# Bos taurus HSD11B2 (11-beta-hydroxysteroid dehydrogenase type 2)

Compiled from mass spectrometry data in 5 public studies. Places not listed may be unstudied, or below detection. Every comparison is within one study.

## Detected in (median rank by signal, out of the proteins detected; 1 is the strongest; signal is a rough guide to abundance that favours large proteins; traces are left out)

  kidney; no. 950 of 5200 (1 study)
  oocytes; no. 390 of 840 (1 study)
  embryo; no. 760 of 1700 (1 study)
  4-6 cell embryo; no. 1000 of 1600 (1 study)
  submandibular gland; no. 2000 of 3100 (1 study)